Os05g0559900 protein (Os05g0559900) in Oryza sativa

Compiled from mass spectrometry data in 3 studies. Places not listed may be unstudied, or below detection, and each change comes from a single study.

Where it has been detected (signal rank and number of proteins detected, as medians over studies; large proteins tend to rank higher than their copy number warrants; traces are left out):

- leaf [rank 1900 of 7000 (2 studies, 1300 to 2500)]
- shoot (Oryza sativa with Rhizoctonia solani) [rank 2600 of 4300 (1 study)]
- seed [rank 3100 of 6000 (1 study)]
- shoot [rank 2800 of 4300 (1 study)]

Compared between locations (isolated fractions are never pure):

- Oryza sativa; seed vs leaf: 1.5× lower (n=3)